# Chlorocebus sabaeus USP9X – Ubiquitin specific peptidase 9 X-linked

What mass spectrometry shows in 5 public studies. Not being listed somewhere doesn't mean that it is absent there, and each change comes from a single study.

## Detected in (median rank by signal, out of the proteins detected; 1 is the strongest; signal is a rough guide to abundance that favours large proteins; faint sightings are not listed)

* Vero E6 cells [#170 of 5100 (2 studies, 120 to 230)]
* Vero E6 cells (Chlorocebus sabaeus with Severe acute respiratory syndrome coronavirus 2) [#680 of 4300 (4 studies, 110 to 1100)]
* COS-7 cells [#2100 of 7900 (1 study)]